# EFL1 Tr-type G domain-containing protein in Gallus gallus

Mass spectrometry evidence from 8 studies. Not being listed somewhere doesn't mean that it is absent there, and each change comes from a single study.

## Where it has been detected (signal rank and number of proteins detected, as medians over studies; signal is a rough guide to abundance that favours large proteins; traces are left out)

• bursa of Fabricius (Gallus gallus with Reticuloendotheliosis virus)	no. 1100 of 5600 (1 study)
• DT40 cells	no. 1100 of 5100 (2 studies, 920 to 1200)
• midbrain	no. 1900 of 5800 (1 study)
• liver	no. 1800 of 5300 (1 study)
• brain	no. 2300 of 6300 (1 study)
• chondrogenic micromass culture	no. 2600 of 5900 (1 study)

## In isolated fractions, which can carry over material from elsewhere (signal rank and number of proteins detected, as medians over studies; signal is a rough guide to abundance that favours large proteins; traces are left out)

• DT40 cells, chromatin	no. 830 of 4200 (1 study)

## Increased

• day 15 vs day 1 of chondrogenic culture [chondrogenic micromass cultures from chicken embryonic limb bud chondroprogenitor cells]: 1.5× (n=3)

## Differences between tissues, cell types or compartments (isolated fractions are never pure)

• migrasomes (collagen) vs cell body [Gallus gallus embryo cells]: 1.6× lower (n=3)
• migrasomes (trypsin) vs cell body [Gallus gallus embryo cells]: 1.7× lower (n=2)